**TASH3 (SH3 domain-containing protein) in Arabidopsis thaliana [F4IL68]**

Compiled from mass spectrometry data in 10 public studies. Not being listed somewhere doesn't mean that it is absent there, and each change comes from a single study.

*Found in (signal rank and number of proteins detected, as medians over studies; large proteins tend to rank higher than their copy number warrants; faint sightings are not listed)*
- whole plant: no. 2600 of 10000 (1 study)
- seedling: no. 2200 of 5800 (3 studies, 2000 to 4400)
- mature pollen: no. 1900 of 3700 (1 study)
- seed: no. 2900 of 7800 (1 study)

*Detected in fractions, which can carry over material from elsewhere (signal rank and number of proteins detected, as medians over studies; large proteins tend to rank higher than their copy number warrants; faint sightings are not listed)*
- inflorescence, nuclei-enriched extract: no. 720 of 3200 (1 study)

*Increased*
- imbibed (48 h) vs freshly harvested seeds, polysomal fraction [seeds of Arabidopsis thaliana accession Col-0]: 4-fold (n=3)

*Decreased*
- Cvi-0 vs Col-0, imbibed seeds, monosomal fraction [seeds of Arabidopsis thaliana accession Cvi-0 vs seeds of Arabidopsis thaliana accession Col-0]: 3.7-fold (n=3)
- Cvi-0 vs Col-0, imbibed seeds, polysomal fraction [seeds of Arabidopsis thaliana accession Cvi-0 vs seeds of Arabidopsis thaliana accession Col-0]: 2.5-fold (n=3)

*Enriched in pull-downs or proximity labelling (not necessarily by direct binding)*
- YFP-RH3 pull-down vs untransformed control, Pst DC3000 hrcC- inoculated [anti-GFP pull-downs from leaves of adult Arabidopsis thaliana plants inoculated with Pseudomonas syringae pv. tomato DC3000 hrcC-]: 4.1-fold (n=3)
- TurboID-ROP6 pull-down vs TurboID-YFP alone, both IAA-treated [streptavidin pull-downs from 7-day-old Arabidopsis thaliana seedlings expressing TurboID-Venus-ROP6 vs streptavidin pull-downs from 7-day-old Arabidopsis thaliana seedlings expressing TurboID-YFP]: 3.5-fold (n=3)